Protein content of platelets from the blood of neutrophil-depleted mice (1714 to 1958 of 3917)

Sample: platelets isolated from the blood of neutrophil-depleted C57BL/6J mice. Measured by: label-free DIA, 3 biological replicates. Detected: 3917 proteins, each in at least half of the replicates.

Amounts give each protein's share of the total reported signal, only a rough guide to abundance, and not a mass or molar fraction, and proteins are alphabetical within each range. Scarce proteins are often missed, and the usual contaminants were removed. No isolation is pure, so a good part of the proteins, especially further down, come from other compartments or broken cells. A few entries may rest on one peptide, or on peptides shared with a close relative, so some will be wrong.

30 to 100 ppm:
gene	protein_id	description	known_location
Abcb6	Q9DC29	ATP-binding cassette sub-family B member 6	cell membrane and mitochondrion
Acot13	Q9CQR4	Acyl-coenzyme A thioesterase 13	cytoplasm and cytosol
Acp1	Q9D358	Low molecular weight phosphotyrosine protein phosphatase	cytoplasm
Acss2	Q9QXG4	Acetyl-coenzyme A synthetase, cytoplasmic	cytoplasm and cytosol
Adcy5	P84309	Adenylate cyclase type 5	cell membrane and cell projection
Adk	P55264	Adenosine kinase	nucleus and cytoplasm
Afm	O89020	Afamin	secreted
Agpat5	Q9D1E8	1-acyl-sn-glycerol-3-phosphate acyltransferase epsilon	endoplasmic reticulum and nucleus
Ahsa2	Q8N9S3	Activator of 90 kDa heat shock protein ATPase homolog 2	
Ak3	Q9WTP7	GTP:AMP phosphotransferase AK3, mitochondrial	mitochondrion
Aldh7a1	Q9DBF1	Alpha-aminoadipic semialdehyde dehydrogenase	cytoplasm and cytosol
Alox5	P48999	Polyunsaturated fatty acid 5-lipoxygenase	cytoplasm and nucleus
Antxr1	Q9CZ52	Anthrax toxin receptor 1	cell membrane and cell projection
Apip	Q9WVQ5	Methylthioribulose-1-phosphate dehydratase	cytoplasm
Apoc3	P33622	Apolipoprotein C-III	secreted
Appl1	Q8K3H0	DCC-interacting protein 13-alpha	early endosome membrane and nucleus
Araf	P04627	Serine/threonine-protein kinase A-Raf	
Arl3	Q9WUL7	ADP-ribosylation factor-like protein 3	Golgi and cytoplasm
Atad1	Q9D5T0	Outer mitochondrial transmembrane helix translocase	mitochondrion and peroxisome
Atxn2l	Q7TQH0	Ataxin-2-like protein	membrane and cytoplasm
Bcl2l13	P59017	Bcl-2-like protein 13	mitochondrion
Bcr	Q6PAJ1	Breakpoint cluster region protein	postsynaptic density and cell projection
Bola1	Q9D8S9	BolA-like protein 1	mitochondrion
Bpnt1	Q9Z0S1	3'(2'),5'-bisphosphate nucleotidase 1	
C2cd5	Q7TPS5	C2 domain-containing protein 5	cytoplasmic vesicle membrane and cytoplasm
C4b	P01029	Complement C4-B	secreted and cell surface
C5	P06684	Complement C5	secreted and target cell membrane
C8b	Q8BH35	Complement component C8 beta chain	secreted and target cell membrane
Card9	A2AIV8	Caspase recruitment domain-containing protein 9	cytoplasm
Casp8	O89110	Caspase-8	cytoplasm and nucleus
Cbr4	Q91VT4	3-oxoacyl-[acyl-carrier-protein] reductase	mitochondrion
Ccdc25	Q78PG9	Coiled-coil domain-containing protein 25	cell membrane and endomembrane system
Ccdc6	D3YZP9	Coiled-coil domain-containing protein 6	cytoplasm and cytoskeleton
Cdc23	Q8BGZ4	Cell division cycle protein 23 homolog	
Cert1	Q9EQG9	Ceramide transfer protein	cytoplasm and Golgi
Cfd	P03953	Complement factor D	secreted
Chm	Q9QXG2	Rab proteins geranylgeranyltransferase component A 1	cytoplasm and cytosol
Chmp1a	Q921W0	Charged multivesicular body protein 1a	cytoplasm and endosome membrane
Chmp5	Q9D7S9	Charged multivesicular body protein 5	cytoplasm and cytosol
Ciao2a	Q9DCL2	Cytosolic iron-sulfur assembly component 2A	cytoplasm
Clptm1	Q8VBZ3	Putative lipid scramblase CLPTM1	membrane
Cog7	Q3UM29	Conserved oligomeric Golgi complex subunit 7	Golgi
Commd6	Q3V4B5	COMM domain-containing protein 6	nucleus and cytoplasm
Cops4	O88544	COP9 signalosome complex subunit 4	cytoplasm and nucleus
Cops5	O35864	COP9 signalosome complex subunit 5	cytoplasm and cytosol
Cops8	Q8VBV7	COP9 signalosome complex subunit 8	cytoplasm and nucleus
Cpb2	Q9JHH6	Carboxypeptidase B2	secreted
Cpq	Q9WVJ3	Carboxypeptidase Q	endoplasmic reticulum and Golgi
Cpt1a	P97742	Carnitine O-palmitoyltransferase 1, liver isoform	mitochondrion
Creld1	Q91XD7	Protein disulfide isomerase Creld1	membrane
Crk	Q64010	Adapter molecule crk	cytoplasm and cell membrane
Csad	Q9DBE0	Cysteine sulfinic acid decarboxylase	
Ctdsp1	P58466	Carboxy-terminal domain RNA polymerase II polypeptide A small phosphatase 1	nucleus
Ctnnd1	P30999	Catenin delta-1	cell junction and adherens junction
Cul2	Q9D4H8	Cullin-2	nucleus
Cyp20a1	Q8BKE6	Cytochrome P450 20A1	membrane
Daglb	Q91WC9	Diacylglycerol lipase-beta	cell membrane
Ddx6	P54823	Probable ATP-dependent RNA helicase DDX6	cytoplasm and p-body
Dera	Q91YP3	Deoxyribose-phosphate aldolase	cytoplasm and cytoplasmic granule
Dguok	Q9QX60	Deoxyguanosine kinase, mitochondrial	mitochondrion and cytoplasm
Dhrs7	Q9CXR1	Dehydrogenase/reductase SDR family member 7	endoplasmic reticulum
Dhrs7b	Q99J47	Dehydrogenase/reductase SDR family member 7B	endoplasmic reticulum
Dlg1	Q811D0	Disks large homolog 1	cell membrane and basolateral cell membrane
Dnaja1	P63037	DnaJ homolog subfamily A member 1	membrane and cytoplasm
Drg1	P32233	Developmentally-regulated GTP-binding protein 1	nucleus and cytoplasm
Drg2	Q9QXB9	Developmentally-regulated GTP-binding protein 2	nucleus and cytoplasm
Ecpas	Q6PDI5	Proteasome adapter and scaffold protein ECM29	endoplasmic reticulum and endosome
Efr3a	Q8BG67	Protein EFR3 homolog A	cell membrane and cytoplasm
Eif2b4	Q61749	Translation initiation factor eIF2B subunit delta	cytoplasm and cytosol
Eif2d	Q61211	Eukaryotic translation initiation factor 2D	cytoplasm
Elmo1	Q8BPU7	Engulfment and cell motility protein 1	cytoplasm and cell membrane
Elp1	Q7TT37	Elongator complex protein 1	cytoplasm and nucleus
Elp2	Q91WG4	Elongator complex protein 2	cytoplasm and nucleus
Elp3	Q9CZX0	Elongator complex protein 3	cytoplasm and nucleus
Emc7	Q9EP72	Endoplasmic reticulum membrane protein complex subunit 7	endoplasmic reticulum
Emc8	O70378	ER membrane protein complex subunit 8	endoplasmic reticulum
Exoc3	Q6KAR6	Exocyst complex component 3	cytoplasm and perinuclear region
Farsa	Q8C0C7	Phenylalanine--tRNA ligase alpha subunit	cytoplasm
Fbxo30	Q8BJL1	F-box only protein 30	
Fn3krp	Q8K274	Ketosamine-3-kinase	
Fxr1	Q61584	RNA-binding protein FXR1	cytoplasm and cytoplasmic ribonucleoprotein granule
Fyco1	Q8VDC1	FYVE and coiled-coil domain-containing protein 1	cytoplasmic vesicle and autophagosome
Gatd3	Q9D172	Glutamine amidotransferase-like class 1 domain-containing protein 3, mitochondrial	mitochondrion
Gbe1	Q9D6Y9	1,4-alpha-glucan-branching enzyme	
Get4	Q9D1H7	Golgi to ER traffic protein 4 homolog	cytoplasm and cytosol
Gmppa	Q922H4	Mannose-1-phosphate guanylyltransferase regulatory subunit alpha	cytoplasm
Gnpda1	O88958	Glucosamine-6-phosphate deaminase 1	cytoplasm
Golph3l	Q8R088	Golgi phosphoprotein 3-like	Golgi
Gpd1	P13707	Glycerol-3-phosphate dehydrogenase [NAD(+)], cytoplasmic	cytoplasm
Gps1	Q99LD4	COP9 signalosome complex subunit 1	cytoplasm and nucleus
Gss	P51855	Glutathione synthetase	
Gsta1	P13745	Glutathione S-transferase A1	
Gstt1	Q64471	Glutathione S-transferase theta-1	cytoplasm and nucleus
Gtpbp2	Q3UJK4	GTP-binding protein 2	
Gusb	P12265	Beta-glucuronidase	lysosome and endoplasmic reticulum
Hook3	Q8BUK6	Protein Hook homolog 3	cytoplasm and cytoskeleton
Ift25	Q9D6H2	Intraflagellar transport protein 25 homolog	cell projection and cilium
Ipo7	Q9EPL8	Importin-7	cytoplasm and nucleus
Irak4	Q8R4K2	Interleukin-1 receptor-associated kinase 4	cytoplasm
Itch	Q8C863	E3 ubiquitin-protein ligase Itchy	cell membrane and cytoplasm
Kdsr	Q6GV12	3-ketodihydrosphingosine reductase	endoplasmic reticulum
Klc4	Q9DBS5	Kinesin light chain 4	cytoplasm and cytoskeleton
Lancl2	Q9JJK2	LanC-like protein 2	nucleus and cytoplasm
Lpp	Q8BFW7	Lipoma-preferred partner homolog	nucleus and cytoplasm
Lrrc40	Q9CRC8	Leucine-rich repeat-containing protein 40	
Lsm14a	Q8K2F8	Protein LSM14 homolog A	cytoplasm and p-body
Lum	P51885	Lumican	secreted and extracellular space
Lyz1	P17897	Lysozyme C-1	secreted
Macf1	Q9QXZ0	Microtubule-actin cross-linking factor 1, isoforms 1/2/3/4	cytoplasm and cytoskeleton
Madd	Q80U28	MAP kinase-activating death domain protein	cell membrane and cytoplasm
Man1b1	A2AJ15	Endoplasmic reticulum mannosyl-oligosaccharide 1,2-alpha-mannosidase	endoplasmic reticulum
Metap1	Q8BP48	Methionine aminopeptidase 1	cytoplasm
Mgmt	P26187	Methylated-DNA--protein-cysteine methyltransferase	nucleus
Mkrn2	Q9ERV1	E3 ubiquitin-protein ligase makorin-2	cytoplasm and nucleus
Mob3a	Q8BSU7	MOB kinase activator 3A	
Mrpl21	Q9D1N9	Large ribosomal subunit protein bL21m	mitochondrion
Mrpl22	Q8BU88	Large ribosomal subunit protein uL22m	mitochondrion
Mtfr1l	Q9CWE0	Mitochondrial fission regulator 1-like	mitochondrion
Mtnd5	P03921	NADH-ubiquinone oxidoreductase chain 5	mitochondrion
Mup18/Mup6/Mup11	A2BIM8	Major urinary protein 18	secreted
Mydgf	Q9CPT4	Myeloid-derived growth factor	secreted and endoplasmic reticulum
Nadk2	Q8C5H8	NAD kinase 2, mitochondrial	mitochondrion
Nae1	Q8VBW6	NEDD8-activating enzyme E1 regulatory subunit	cell membrane
Nans	Q99J77	N-acetylneuraminate-9-phosphate synthase	cytoplasm
Ndufa12	Q7TMF3	NADH dehydrogenase [ubiquinone] 1 alpha subcomplex subunit 12	mitochondrion
Ndufa8	Q9DCJ5	NADH dehydrogenase [ubiquinone] 1 alpha subcomplex subunit 8	mitochondrion
Ndufab1	Q9CR21	Acyl carrier protein, mitochondrial	mitochondrion
Ndufs2	Q91WD5	NADH dehydrogenase [ubiquinone] iron-sulfur protein 2, mitochondrial	mitochondrion
Nhlrc2	Q8BZW8	NHL repeat-containing protein 2	cytoplasm and cytosol
Nif3l1	Q9EQ80	NIF3-like protein 1	cytoplasm and nucleus
Nipsnap1	O55125	Protein NipSnap homolog 1	mitochondrion
Nit2	Q9JHW2	Omega-amidase NIT2	cytoplasm
Nucb2	P81117	Nucleobindin-2	cytoplasm and perikaryon
Nudt16	Q6P3D0	U8 snoRNA-decapping enzyme	nucleus and nucleolus
Ociad1	Q9CRD0	OCIA domain-containing protein 1	endosome
Ocrl	Q6NVF0	Inositol polyphosphate 5-phosphatase OCRL	cytoplasmic vesicle and phagosome membrane
Ogt	Q8CGY8	UDP-N-acetylglucosamine--peptide N-acetylglucosaminyltransferase 110 kDa subunit	cytoplasm and nucleus
Or1m1	Q8VFM9	Olfactory receptor 1M1	cell membrane
Orm2	P07361	Alpha-1-acid glycoprotein 2	secreted
P03987	P03987	Ig gamma-3 chain C region	cell membrane and secreted
P2ry1	P49650	P2Y purinoceptor 1	cell membrane
Pcbd2	Q9CZL5	Pterin-4-alpha-carbinolamine dehydratase 2	
Pdxdc1	Q99K01	Pyridoxal-dependent decarboxylase domain-containing protein 1	
Pef1	Q8BFY6	Peflin	cytoplasm and endoplasmic reticulum
Pggt1b	Q8BUY9	Geranylgeranyl transferase type-1 subunit beta	
Pitpnb	P53811	Phosphatidylinositol transfer protein beta isoform	Golgi and endoplasmic reticulum
Pitpnc1	Q8K4R4	Cytoplasmic phosphatidylinositol transfer protein 1	cytoplasm and nucleus
Pitrm1	Q8K411	Presequence protease, mitochondrial	mitochondrion
Plch1	Q4KWH5	1-phosphatidylinositol 4,5-bisphosphate phosphodiesterase eta-1	cytoplasm and membrane
Plgrkt	Q9D3P8	Plasminogen receptor (KT)	cell membrane
Plin3	Q9DBG5	Perilipin-3	lipid droplet and endosome membrane
Ppp1r12c	Q3UMT1	Protein phosphatase 1 regulatory subunit 12C	cytoplasm and cytoskeleton
Ppp2r5e	Q61151	Serine/threonine-protein phosphatase 2A 56 kDa regulatory subunit epsilon isoform	cytoplasm
Ppp6r1	Q7TSI3	Serine/threonine-protein phosphatase 6 regulatory subunit 1	cytoplasm
Prepl	Q8C167	Prolyl endopeptidase-like	cytoplasm and cytosol
Prkab2	Q6PAM0	5'-AMP-activated protein kinase subunit beta-2	
Prorsd1	Q9D820	Prolyl-tRNA synthetase associated domain-containing protein 1	
Psmb8	P28063	Proteasome subunit beta type-8	cytoplasm and nucleus
Psmd10	Q9Z2X2	26S proteasome non-ATPase regulatory subunit 10	cytoplasm and nucleus
Psmd7	P26516	26S proteasome non-ATPase regulatory subunit 7	
Psmg1	Q9JK23	Proteasome assembly chaperone 1	cytoplasm and endoplasmic reticulum
Ptpn7	Q8BUM3	Tyrosine-protein phosphatase non-receptor type 7	cytoplasm and cytoskeleton
Rab13	Q9DD03	Ras-related protein Rab-13	cell membrane and cytoplasmic vesicle membrane
Rab1b	Q9D1G1	Ras-related protein Rab-1B	cytoplasm and membrane
Rab3gap1	Q80UJ7	Rab3 GTPase-activating protein catalytic subunit	cytoplasm and endoplasmic reticulum
Rab3gap2	Q8BMG7	Rab3 GTPase-activating protein non-catalytic subunit	cytoplasm and endoplasmic reticulum
Rala	P63321	Ras-related protein Ral-A	cell membrane and cleavage furrow
Rap2c	Q8BU31	Ras-related protein Rap-2c	cytoplasm and recycling endosome membrane
Rbm38	Q62176	RNA-binding protein 38	cytoplasm and cytosol
Rbpms	Q9WVB0	RNA-binding protein with multiple splicing	nucleus and cytoplasm
Rdh11	Q9QYF1	Retinol dehydrogenase 11	endoplasmic reticulum
Reep2	Q8VCD6	Receptor expression-enhancing protein 2	membrane
Rhot2	Q8JZN7	Mitochondrial Rho GTPase 2	mitochondrion
Ric8a	Q3TIR3	Chaperone Ric-8A	cytoplasm and cell cortex
Ripk1	Q60855	Receptor-interacting serine/threonine-protein kinase 1	cytoplasm and cell membrane
Rnf14	Q9JI90	E3 ubiquitin-protein ligase RNF14	cytoplasm and nucleus
Rpl31	P62900	Large ribosomal subunit protein eL31	cytoplasm
Rps6ka3	P18654	Ribosomal protein S6 kinase alpha-3	nucleus and cytoplasm
Rufy1	Q8BIJ7	RUN and FYVE domain-containing protein 1	early endosome membrane
Sbds	P70122	Ribosome maturation protein SBDS	cytoplasm and nucleus
Scyl2	Q8CFE4	SCY1-like protein 2	cytoplasmic vesicle and clathrin-coated vesicle
Sec62	Q8BU14	Translocation protein SEC62	endoplasmic reticulum
Selenom	Q8VHC3	Selenoprotein M	cytoplasm and perinuclear region
Selenot	P62342	Thioredoxin reductase-like selenoprotein T	endoplasmic reticulum
Sgta	Q8BJU0	Small glutamine-rich tetratricopeptide repeat-containing protein alpha	cytoplasm and nucleus
Sirt5	Q8K2C6	NAD-dependent protein deacylase sirtuin-5, mitochondrial	mitochondrion and cytoplasm
Slc16a3	P57787	Monocarboxylate transporter 4	cell membrane and basolateral cell membrane
Slc27a4	Q91VE0	Long-chain fatty acid transport protein 4	endoplasmic reticulum
Slc33a1	Q99J27	Acetyl-coenzyme A transporter 1	endoplasmic reticulum
Slc3a2	P10852	Amino acid transporter heavy chain SLC3A2	apical cell membrane and cell membrane
Slc7a5	Q9Z127	Large neutral amino acids transporter small subunit 1	apical cell membrane and cell membrane
Slmap	Q3URD3	Sarcolemmal membrane-associated protein	cell membrane and sarcolemma
Smad1/Smad5	P70340	Mothers against decapentaplegic homolog 1	cytoplasm and nucleus
Smap2	Q7TN29	Stromal membrane-associated protein 2	cytoplasm
Snx30	Q8CE50	Sorting nexin-30	early endosome membrane
Sos2/Sos1	Q02384	Son of sevenless homolog 2	
Stambp	Q9CQ26	STAM-binding protein	nucleus and membrane
Stk25	Q9Z2W1	Serine/threonine-protein kinase 25	cytoplasm and Golgi
Ston2	Q8BZ60	Stonin-2	cytoplasm and membrane
Strap	Q9Z1Z2	Serine-threonine kinase receptor-associated protein	cytoplasm and nucleus
Stx17	Q9D0I4	Syntaxin-17	endoplasmic reticulum and smooth endoplasmic reticulum membrane
Stxbp1	O08599	Syntaxin-binding protein 1	cytoplasm and cytosol
Tab2	Q99K90	TGF-beta-activated kinase 1 and MAP3K7-binding protein 2	membrane and endosome membrane
Tap1	P21958	Antigen peptide transporter 1	endoplasmic reticulum
Tax1bp1	Q3UKC1	Tax1-binding protein 1 homolog	cytoplasm and mitochondrion
Tbc1d15	Q9CXF4	TBC1 domain family member 15	cytoplasm
Tbc1d5	Q80XQ2	TBC1 domain family member 5	endosome membrane and cytoplasmic vesicle
Tbcc	Q8VCN9	Tubulin-specific chaperone C	cytoplasm
Tesc	Q9JKL5	Calcineurin B homologous protein 3	nucleus and cytoplasm
Tfrc	Q62351	Transferrin receptor protein 1	cell membrane and melanosome
Tial1	P70318	Nucleolysin TIAR	nucleus and cytoplasm
Timm44	O35857	Mitochondrial import inner membrane translocase subunit TIM44	mitochondrion
Timm50	Q9D880	Mitochondrial import inner membrane translocase subunit TIM50	mitochondrion
Tm7sf3	Q9CRG1	Transmembrane 7 superfamily member 3	cell membrane
Tm9sf2	P58021	Transmembrane 9 superfamily member 2	endosome membrane and Golgi
Tmed2	Q9R0Q3	Transmembrane emp24 domain-containing protein 2	cytoplasmic vesicle membrane and cytoplasmic vesicle
Tmed3	Q78IS1	Transmembrane emp24 domain-containing protein 3	endoplasmic reticulum and Golgi
Tmem263	Q9DAM7	Transmembrane protein 263	membrane
Tnfaip8l2	Q9D8Y7	Tumor necrosis factor alpha-induced protein 8-like protein 2	cytoplasm and nucleus
Tomm34	Q9CYG7	Mitochondrial import receptor subunit TOM34	cytoplasm and mitochondrion
Tpst2	O88856	Protein-tyrosine sulfotransferase 2	Golgi
Trappc13	Q3TIR1	Trafficking protein particle complex subunit 13	
Trappc4	Q9ES56	Trafficking protein particle complex subunit 4	postsynaptic cell membrane and Golgi
Trappc6b	Q9D289	Trafficking protein particle complex subunit 6B	Golgi and endoplasmic reticulum
Trappc9	Q3U0M1	Trafficking protein particle complex subunit 9	Golgi and endoplasmic reticulum
Triqk	B2B9E1	Triple QxxK/R motif-containing protein	endoplasmic reticulum
Tspan13	Q9D8C2	Tetraspanin-13	membrane
Tstd3	Q9D0B5	Thiosulfate sulfurtransferase/rhodanese-like domain-containing protein 3	
Ttc7b	E9Q6P5	Tetratricopeptide repeat protein 7B	cytoplasm and cytosol
Ttc9c	Q810A3	Tetratricopeptide repeat protein 9C	
Tubb4a	Q9D6F9	Tubulin beta-4A chain	cytoplasm and cytoskeleton
Tubg1	P83887	Tubulin gamma-1 chain	cytoplasm and cytoskeleton
Uap1l1	Q3TW96	UDP-N-acetylhexosamine pyrophosphorylase-like protein 1	
Ube2z	Q3UE37	Ubiquitin-conjugating enzyme E2 Z	cytoplasm and nucleus
Ufsp2	Q99K23	Ufm1-specific protease 2	endoplasmic reticulum and cytoplasm
Vcpip1	Q8CDG3	Deubiquitinating protein VCPIP1	nucleus and cytoplasm
Vipas39	Q8BGQ1	Spermatogenesis-defective protein 39 homolog	cytoplasm and cytoplasmic vesicle
Vps18	Q8R307	Vacuolar protein sorting-associated protein 18 homolog	late endosome membrane and lysosome
Vps4a	Q8VEJ9	Vacuolar protein sorting-associated protein 4A	late endosome membrane and midbody
Vps4b	P46467	Vacuolar protein sorting-associated protein 4B	late endosome membrane
Vps53	Q8CCB4	Vacuolar protein sorting-associated protein 53 homolog	Golgi and endosome membrane
Vti1b	O88384	Vesicle transport through interaction with t-SNAREs homolog 1B	early endosome membrane and late endosome membrane
Wwp2	Q9DBH0	NEDD4-like E3 ubiquitin-protein ligase WWP2	nucleus
Yipf3	Q3UDR8	Protein YIPF3	cell membrane and Golgi
Zzef1	Q5SSH7	Zinc finger ZZ-type and EF-hand domain-containing protein 1	